Title: Trypanosoma cruzi Mak10 subunit (TCDM_09229)

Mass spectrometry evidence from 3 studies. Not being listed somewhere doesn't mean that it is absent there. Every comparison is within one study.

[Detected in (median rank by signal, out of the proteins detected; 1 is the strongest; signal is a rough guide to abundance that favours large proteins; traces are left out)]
cultured cells	rank 380 of 3200 (3 studies, 330 to 1000)
cultured cells (Trypanosoma cruzi with Rattus norvegicus)	rank 1100 of 3100 (1 study)

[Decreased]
metacyclic trypomastigotes vs epimastigotes, in Trypanosoma cruzi Sylvio X10 metacyclic trypomastigotes purified from culture vs Trypanosoma cruzi Sylvio X10 epimastigotes from axenic culture: 2.2-fold (n=4)
amastigotes vs epimastigotes, in Trypanosoma cruzi Sylvio X10 amastigotes purified from infected H9-C2 cardiomyocyte cultures vs Trypanosoma cruzi Sylvio X10 epimastigotes from axenic culture: 3-fold (n=4)
cell-derived trypomastigotes vs epimastigotes, in Trypanosoma cruzi Sylvio X10 cell culture-derived trypomastigotes from infected H9-C2 cardiomyocyte cultures vs Trypanosoma cruzi Sylvio X10 epimastigotes from axenic culture: 2-fold (n=4)